Title: Cell-surface glycoproteins of wild-type mouse M1 myeloid leukemia cells [1-165 of 992]

Unmodified mouse M1 myeloid leukemia cells were surface-labelled by mild periodate oxidation of sialic acids and aminooxy-biotin. Biotinylated glycoproteins were then captured from the lysate on streptavidin. These cells were the reference for lines overexpressing MARCH-family E3 ubiquitin ligases.

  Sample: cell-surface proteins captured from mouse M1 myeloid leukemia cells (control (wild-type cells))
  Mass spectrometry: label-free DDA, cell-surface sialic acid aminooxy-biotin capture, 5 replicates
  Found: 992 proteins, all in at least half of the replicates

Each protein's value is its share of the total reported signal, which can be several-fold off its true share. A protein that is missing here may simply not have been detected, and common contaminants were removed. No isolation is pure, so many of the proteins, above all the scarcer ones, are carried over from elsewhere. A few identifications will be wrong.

Amino acid transporter heavy chain SLC3A2 (Slc3a2): 4.7%, annotated in: apical cell membrane and cell membrane; Transferrin receptor protein 1 (Tfrc): 4.3%, annotated in: cell membrane and melanosome; Sodium/potassium-transporting ATPase subunit alpha-1 (Atp1a1): 4%, annotated in: cell membrane and basolateral cell membrane; Receptor-type tyrosine-protein phosphatase C (Ptprc): 3.9%, annotated in: cell membrane and membrane raft; Integrin beta-1 (Itgb1): 3.7%, annotated in: cell membrane and cell projection; Sodium/potassium-transporting ATPase subunit beta-3 (Atp1b3): 2.8%, annotated in: apical cell membrane and basolateral cell membrane; Integrin alpha-4 (Itga4): 2.8%, annotated in: membrane; CD44 antigen (Cd44): 1.9%; ATP-dependent translocase ABCB1 (Abcb1b): 1.7%, annotated in: cell membrane and apical cell membrane; Embigin (Emb): 1.3%, annotated in: cell membrane and synapse; Neutral amino acid transporter A (Slc1a4): 1.3%, annotated in: membrane and melanosome; Gag-Pol polyprotein (Q1KYM2): 1.2%; C-type lectin domain family 2 member D (Clec2d): 1.1%, annotated in: cell membrane.
High affinity cationic amino acid transporter 1 (Slc7a1): 1.1%, annotated in: cell membrane; Receptor-type tyrosine-protein phosphatase epsilon (Ptpre): 0.97%, annotated in: cell membrane and cytoplasm; H2-D1 protein (H2-D1): 0.95%; Multidrug resistance-associated protein 1 (Abcc1): 0.93%, annotated in: cell membrane and basolateral cell membrane; Leukosialin (Spn): 0.91%, annotated in: membrane and cell projection; Leukocyte surface antigen CD47 (Cd47): 0.9%, annotated in: cell membrane; Anoctamin-6 (Ano6): 0.85%, annotated in: cell membrane; Monocarboxylate transporter 1 (Slc16a1): 0.83%, annotated in: cell membrane and basolateral cell membrane; Integrin alpha-6 (Itga6): 0.75%, annotated in: cell membrane; Nicastrin (Ncstn): 0.69%, annotated in: membrane and cytoplasmic vesicle membrane; Neutral amino acid transporter B(0) (Slc1a5): 0.65%, annotated in: cell membrane and melanosome; Choline transporter-like protein 2 (Slc44a2): 0.65%, annotated in: cell membrane and mitochondrion; Hypoxia up-regulated protein 1 (Hyou1): 0.64%, annotated in: endoplasmic reticulum.
Anion exchange protein (Slc4a7): 0.64%; Neuroplastin (Nptn): 0.63%, annotated in: cell membrane and postsynaptic density; ATP-binding cassette sub-family C member 4 (Abcc4): 0.62%, annotated in: basolateral cell membrane and apical cell membrane; Golgi apparatus protein 1 (Glg1): 0.59%, annotated in: cell membrane and Golgi; Lymphocyte antigen 75 (Ly75): 0.59%, annotated in: membrane; Receptor-type tyrosine-protein phosphatase alpha (Ptpra): 0.51%, annotated in: cell membrane and cell junction; Glyco-gag polyprotein (A0A068F126): 0.49%; Integrin alpha-5 (Itga5): 0.45%, annotated in: cell membrane and cell junction; High affinity immunoglobulin gamma Fc receptor I (Fcgr1): 0.42%, annotated in: cell membrane; Tyrosine-protein phosphatase non-receptor type substrate 1 (Sirpa): 0.42%, annotated in: membrane; Cell surface glycoprotein MUC18 (Mcam): 0.39%, annotated in: membrane; Plexin-B2 (Plxnb2): 0.38%, annotated in: cell membrane; Semaphorin-4D (Sema4d): 0.34%, annotated in: cell membrane.
C-type lectin domain family 2 member I (Clec2i): 0.32%, seen in 4 of 5, annotated in: cell membrane; Leucyl-cystinyl aminopeptidase (Lnpep): 0.31%, annotated in: cell membrane and endomembrane system; Polyamine-transporting ATPase 13A3 (Atp13a3): 0.3%, annotated in: recycling endosome membrane and early endosome membrane; Interleukin-1 receptor accessory protein (Il1rap): 0.3%, annotated in: cell membrane and secreted; Sodium-coupled neutral amino acid symporter 1 (Slc38a1): 0.28%, annotated in: cell membrane; Dystroglycan 1 (Dag1): 0.28%, annotated in: secreted and extracellular space; ATP-binding cassette sub-family C member 5 (Abcc5): 0.28%, annotated in: basolateral cell membrane and Golgi; Myosin-9 (Myh9): 0.28%, annotated in: cytoplasm and cytoskeleton; Solute carrier family 2, facilitated glucose transporter member 1 (Slc2a1): 0.27%, annotated in: cell membrane and photoreceptor inner segment; Integrin alpha-L (Itgal): 0.26%, annotated in: cell membrane; C-X-C chemokine receptor type 4 (Cxcr4): 0.26%, annotated in: cell membrane and cell junction; Intercellular adhesion molecule 1 (Icam1): 0.26%, annotated in: membrane; Intercellular adhesion molecule 2 (Icam2): 0.25%, annotated in: membrane and cell projection.
Large neutral amino acids transporter small subunit 1 (Slc7a5): 0.24%, annotated in: apical cell membrane and cell membrane; Low-density lipoprotein receptor (Ldlr): 0.24%, annotated in: cell membrane and membrane; Importin-5 (Ipo5): 0.24%, annotated in: cytoplasm and nucleus; Low-density lipoprotein receptor-related protein 6 (Lrp6): 0.24%, annotated in: cell membrane and endoplasmic reticulum; Calcitonin gene-related peptide type 1 receptor (Calcrl): 0.24%, annotated in: cell membrane; Heat shock protein HSP 90-beta (Hsp90ab1): 0.24%, annotated in: cytoplasm and melanosome; Solute carrier family 12 member 7 (Slc12a7): 0.23%, annotated in: cell membrane; Receptor-type tyrosine-protein kinase FLT3 (Flt3): 0.23%, annotated in: membrane and endoplasmic reticulum; T-lymphocyte surface antigen Ly-9 (Ly9): 0.23%, annotated in: membrane and cell membrane; Transient receptor potential cation channel subfamily V member 2 (Trpv2): 0.22%, annotated in: cell membrane and cytoplasm; Lysosome-associated membrane glycoprotein 2 (Lamp2): 0.22%, seen in 4 of 5, annotated in: lysosome and endosome membrane; Zinc transporter ZIP10 (Slc39a10): 0.22%, annotated in: cell membrane and apical cell membrane; Endoplasmin (Hsp90b1): 0.22%, annotated in: endoplasmic reticulum and sarcoplasmic reticulum lumen.
Glyceraldehyde-3-phosphate dehydrogenase (Gapdh): 0.22%, annotated in: cytoplasm and cytosol; Neuropilin-1 (Nrp1): 0.22%, annotated in: mitochondrion and cell membrane; Ectonucleotide pyrophosphatase/phosphodiesterase family member 1 (Enpp1): 0.21%, annotated in: cell membrane and basolateral cell membrane; Insulin receptor (Insr): 0.21%, annotated in: cell membrane and recycling endosome membrane; Integrin beta-2 (Itgb2): 0.21%, annotated in: cell membrane and membrane raft; Phospholipid-transporting ATPase 11C (Atp11c): 0.21%, annotated in: cell membrane and endoplasmic reticulum; Tumor necrosis factor ligand superfamily member 9 (Tnfsf9): 0.21%, annotated in: membrane; Protein disulfide-isomerase A3 (Pdia3): 0.21%, annotated in: endoplasmic reticulum and melanosome; Aspartate aminotransferase, mitochondrial (Got2): 0.2%, annotated in: mitochondrion and cell membrane; Bone morphogenetic protein receptor type-2 (Bmpr2): 0.2%, annotated in: cell membrane; Disintegrin and metalloproteinase domain-containing protein 9 (Adam9): 0.19%, annotated in: cell membrane; Semaphorin-4B (Sema4b): 0.19%, annotated in: membrane; Lysosome-associated membrane glycoprotein 1 (Lamp1): 0.19%, annotated in: lysosome and endosome membrane.
E3 ubiquitin-protein ligase HUWE1 (Huwe1): 0.19%, annotated in: cytoplasm and nucleus; Cation-dependent mannose-6-phosphate receptor (M6pr): 0.18%, annotated in: lysosome; Integrin alpha-V (Itgav): 0.17%, annotated in: cell membrane and cell junction; Synaptophysin-like protein 1 (Sypl1): 0.17%, annotated in: cytoplasmic vesicle membrane and melanosome; Solute carrier family 2, facilitated glucose transporter member 3 (Slc2a3): 0.17%, annotated in: cell membrane and perikaryon; Adenylate cyclase type 7 (Adcy7): 0.17%, annotated in: membrane; Fatty acid synthase (Fasn): 0.17%, annotated in: cytoplasm and melanosome; Anion exchange protein 2 (Slc4a2): 0.17%, annotated in: apical cell membrane and basolateral cell membrane; Allergin-1 (Milr1): 0.17%, annotated in: cell membrane and secreted; Basigin (Bsg): 0.17%, annotated in: cell membrane and photoreceptor inner segment; Dolichyl-diphosphooligosaccharide--protein glycosyltransferase subunit 1 (Rpn1): 0.17%, annotated in: endoplasmic reticulum; Y+L amino acid transporter 2 (Slc7a6): 0.17%, annotated in: cell membrane; Sodium- and chloride-dependent taurine transporter (Slc6a6): 0.17%, annotated in: cell membrane.
Endoplasmic reticulum aminopeptidase 1 (Erap1): 0.16%, annotated in: endoplasmic reticulum; H-2 class I histocompatibility antigen, L-D alpha chain (H2-L): 0.16%, annotated in: membrane; Transmembrane protein 87A (Tmem87a): 0.16%, annotated in: cell membrane and Golgi; Copper-transporting ATPase 1 (Atp7a): 0.16%; Metal transporter CNNM3 (Cnnm3): 0.16%, annotated in: cell membrane; Carboxypeptidase D (Cpd): 0.15%, annotated in: cell membrane; Proton-coupled zinc antiporter SLC30A1 (Slc30a1): 0.15%, annotated in: cell membrane and basolateral cell membrane; G-protein coupled receptor 171 (Gpr171): 0.15%, annotated in: cell membrane; Elongation factor 1-alpha 1 (Eef1a1): 0.15%, annotated in: cytoplasm and nucleus; Vesicular integral-membrane protein VIP36 (Lman2): 0.15%, annotated in: Golgi; Disintegrin and metalloproteinase domain-containing protein 17 (Adam17): 0.15%, annotated in: cell membrane and secreted; Tubulin beta-5 chain (Tubb5): 0.15%, annotated in: cytoplasm and cytoskeleton; CD180 antigen (Cd180): 0.14%, annotated in: cell membrane.
Complement component receptor 1-like protein (Cr1l): 0.14%, annotated in: membrane; Solute carrier family 25 member 3 (Slc25a3): 0.14%, annotated in: mitochondrion; Integrin alpha-1 (Itga1): 0.14%, annotated in: membrane; Zinc transporter ZIP6 (Slc39a6): 0.14%, annotated in: cell membrane and cell projection; Talin-1 (Tln1): 0.13%, annotated in: cell projection and ruffle membrane; Endoplasmic reticulum resident protein 44 (Erp44): 0.13%, annotated in: endoplasmic reticulum; Sarcoplasmic/endoplasmic reticulum calcium ATPase 2 (Atp2a2): 0.13%, annotated in: endoplasmic reticulum and sarcoplasmic reticulum membrane; Protein EVI2B (Evi2b): 0.13%, annotated in: membrane; Exportin-2 (Cse1l): 0.13%, annotated in: cytoplasm and nucleus; Interleukin-6 receptor subunit beta (Il6st): 0.13%, annotated in: cell membrane; Endoplasmic reticulum chaperone BiP (Hspa5): 0.13%, annotated in: endoplasmic reticulum and melanosome; Early activation antigen CD69 (Cd69): 0.12%, annotated in: cell membrane; Transmembrane emp24 domain-containing protein 9 (Tmed9): 0.12%, annotated in: endoplasmic reticulum and Golgi.
Proton-activated chloride channel (Pacc1): 0.12%, annotated in: cell membrane; Pyruvate kinase PKM (Pkm): 0.12%, annotated in: cytoplasm and nucleus; Nucleobindin-1 (Nucb1): 0.12%, annotated in: Golgi and cytoplasm; Toll-like receptor 2 (Tlr2): 0.11%, annotated in: cell membrane and cytoplasmic vesicle; Tubulin alpha-1B chain (Tuba1b): 0.11%, annotated in: cytoplasm and cytoskeleton; Ferric-chelate reductase 1 (Frrs1): 0.11%; Metalloreductase STEAP3 (Steap3): 0.11%, annotated in: endosome membrane; Matrix remodeling-associated protein 8 (Mxra8): 0.11%, annotated in: cell membrane and cell junction; Neurogenic locus notch homolog protein 2 (Notch2): 0.1%, annotated in: cell membrane and nucleus; Ubiquitin-ribosomal protein eS31 fusion protein (Rps27a): 0.1%, seen in 4 of 5, annotated in: cytoplasm and nucleus; Sodium/myo-inositol cotransporter (Slc5a3): 0.1%, annotated in: apical cell membrane and basolateral cell membrane; Equilibrative nucleoside transporter 1 (Slc29a1): 0.1%, annotated in: basolateral cell membrane and apical cell membrane; FXYD domain-containing ion transport regulator 5 (Fxyd5): 0.1%, seen in 4 of 5, annotated in: cell membrane and basolateral cell membrane.
Importin subunit beta-1 (Kpnb1): 0.1%, annotated in: cytoplasm and nucleus; Volume-regulated anion channel subunit LRRC8D (Lrrc8d): 0.1%, annotated in: cell membrane and endoplasmic reticulum; Leukemia inhibitory factor receptor (Lifr): 0.1%, annotated in: cell membrane and secreted; Sodium-dependent multivitamin transporter (Slc5a6): 0.1%, annotated in: cell membrane and apical cell membrane; Sodium-coupled neutral amino acid symporter 2 (Slc38a2): 0.099%, annotated in: cell membrane; UDP-glucose:glycoprotein glucosyltransferase 1 (Uggt1): 0.099%, annotated in: endoplasmic reticulum; Cell cycle control protein 50A (Tmem30a): 0.099%, annotated in: membrane and cell membrane; Protein EFR3 homolog A (Efr3a): 0.098%, annotated in: cell membrane and cytoplasm; Insulin-like growth factor 1 receptor (Igf1r): 0.098%, annotated in: cell membrane; Integrin beta-3 (Itgb3): 0.095%, annotated in: cell membrane and cell projection; Interleukin-17 receptor A (Il17ra): 0.094%, annotated in: cell membrane; Serine and arginine-rich splicing factor 11 (Srsf11): 0.094%, seen in 4 of 5; Leukocyte antigen CD37 (Cd37): 0.093%, annotated in: cell membrane.
Putative RNA-binding protein Luc7-like 2 (Luc7l2): 0.09%, annotated in: nucleus and nucleoplasm; Plasma membrane calcium-transporting ATPase 4 (Atp2b4): 0.09%, annotated in: membrane and cell projection; Semaphorin-4A (Sema4a): 0.089%, annotated in: cell membrane; CD48 antigen (Cd48): 0.089%; Bis(5'-adenosyl)-triphosphatase enpp4 (Enpp4): 0.088%, seen in 4 of 5, annotated in: cell membrane; Adhesion G-protein coupled receptor G1 (Adgrg1): 0.087%, annotated in: cell membrane and secreted; Integrin alpha-M (Itgam): 0.086%, annotated in: cell membrane and membrane raft; Disintegrin and metalloproteinase domain-containing protein 10 (Adam10): 0.086%, annotated in: cell membrane and Golgi; Solute carrier family 12 member 6 (Slc12a6): 0.086%, annotated in: cell membrane and basolateral cell membrane; Kinetochore-associated protein 1 (Kntc1): 0.085%, seen in 4 of 5, annotated in: cytoplasm and nucleus; Lactadherin (Mfge8): 0.084%, annotated in: membrane and secreted; Scavenger receptor class B member 1 (Scarb1): 0.084%, annotated in: cell membrane and membrane; Integrin beta-5 (Itgb5): 0.082%, annotated in: cell membrane.
Tetraspanin-31 (Tspan31): 0.082%, seen in 3 of 5, annotated in: membrane; CMRF35-like molecule 1 (Cd300lf): 0.079%, annotated in: cell membrane; Multifunctional protein CAD (Cad): 0.079%, annotated in: cytoplasm and nucleus; P2X purinoceptor 7 (P2rx7): 0.079%, annotated in: cell membrane; Activin receptor type-2A (Acvr2a): 0.079%, annotated in: cell membrane; Transmembrane emp24 domain-containing protein 7 (Tmed7): 0.078%; Bromodomain-containing protein 2 (Brd2): 0.078%, annotated in: nucleus and chromosome; RNA-binding protein 39 (Rbm39): 0.077%, annotated in: nucleus; Glioma pathogenesis-related protein 1 (Glipr1): 0.077%, annotated in: membrane.

Leading captures are classic leukocyte surface glycoproteins: the CD98 heavy chain (Slc3a2), transferrin receptor, Na/K-ATPase, CD45, CD44 and the VLA-4 integrin pair Itga4/Itgb1, along with drug efflux pumps Abcb1b and Abcc1. Some intracellular proteins, such as the ER chaperone Hyou1 and mitochondrial Idh3a, are carried through the pull-down at lower levels.